Title: Guanine nucleotide-binding protein subunit gamma (GNG5), Gallus gallus

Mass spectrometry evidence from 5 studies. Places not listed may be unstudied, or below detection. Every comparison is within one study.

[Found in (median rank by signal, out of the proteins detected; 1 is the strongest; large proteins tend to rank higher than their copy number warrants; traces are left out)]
* brain [no. 2900 of 6300 (1 study)]
* DT40 cells [no. 2700 of 5100 (2 studies, 2300 to 3000)]
* midbrain [no. 3800 of 5800 (1 study)]

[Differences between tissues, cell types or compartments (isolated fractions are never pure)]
* migrasomes (collagen) vs cell body — Gallus gallus embryo cells — 3.5× higher (n=3)